Title: Drosophila melanogaster SMC2 Structural maintenance of chromosomes protein [Q7KK96]

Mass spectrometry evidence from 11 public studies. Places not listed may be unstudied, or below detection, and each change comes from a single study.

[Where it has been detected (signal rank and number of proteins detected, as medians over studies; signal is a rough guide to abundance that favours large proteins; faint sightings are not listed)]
• S2R+ cells [rank 620 of 4200 (1 study)]
• embryo [rank 620 of 1600 (1 study)]
• S2 cells (Drosophila melanogaster with Cricket paralysis virus) [rank 820 of 1400 (1 study)]
• S2 cells [rank 830 of 1400 (1 study)]
• prepupa [rank 2100 of 6900 (1 study)]
• larva [rank 2300 of 5000 (1 study)]
• testis [rank 2600 of 5700 (1 study)]

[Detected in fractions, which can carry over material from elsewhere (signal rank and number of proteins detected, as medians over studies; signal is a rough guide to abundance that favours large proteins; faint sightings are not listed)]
• Kc167 cells, nucleus [rank 530 of 3600 (1 study)]
• embryo, nuclear matrix [rank 320 of 1300 (1 study)]
• S2 cells, lipid droplets [rank 840 of 4100 (1 study)]
• L2-4 cells, chromatin [rank 810 of 3400 (1 study)]
• embryo, nucleus [rank 840 of 3600 (1 study)]

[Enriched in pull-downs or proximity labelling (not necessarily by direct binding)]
• oligo-dT polyA+ RNA pull-downs from Drosophila S2 cells | UV crosslinked vs non-crosslinked | 7.1x (n=3)
• oligo-dT polyA+ RNA pull-downs from Drosophila S2 cells | formaldehyde crosslinked vs non-crosslinked | 13x (n=3)